Glycine max Alcohol dehydrogenase 1 (GLYMA_13G035200)

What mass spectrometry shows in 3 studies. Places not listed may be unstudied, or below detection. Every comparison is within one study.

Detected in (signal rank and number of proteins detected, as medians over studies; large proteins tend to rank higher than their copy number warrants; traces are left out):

- tofu — no. 17 of 1300 (1 study)
- miso (microbial community with Glycine max) — no. 16 of 1200 (1 study)
- tempeh (microbial community with Glycine max) — no. 42 of 1100 (1 study)
- soy milk — no. 51 of 160 (1 study)

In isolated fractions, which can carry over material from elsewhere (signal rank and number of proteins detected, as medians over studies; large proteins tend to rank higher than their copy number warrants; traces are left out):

- seed, protein isolate — no. 38 of 220 (1 study)